Hydrolase, haloacid dehalogenase-like family (SAUSA300_0544), Staphylococcus aureus

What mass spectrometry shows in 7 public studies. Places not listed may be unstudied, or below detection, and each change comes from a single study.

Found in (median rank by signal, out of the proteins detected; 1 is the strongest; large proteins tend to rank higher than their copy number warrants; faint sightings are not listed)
  cultured cells; #470 of 1400 (6 studies, 330 to 530)

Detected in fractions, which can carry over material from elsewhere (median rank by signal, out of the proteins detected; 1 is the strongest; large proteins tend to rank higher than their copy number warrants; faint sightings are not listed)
  cultured cells, cell surface; #100 of 560 (1 study)

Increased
  500 µM 2,2-dipyridyl (6 h) vs untreated, in Staphylococcus aureus USA300 LAC wild-type cells grown in TSB: 2.2x (n=3)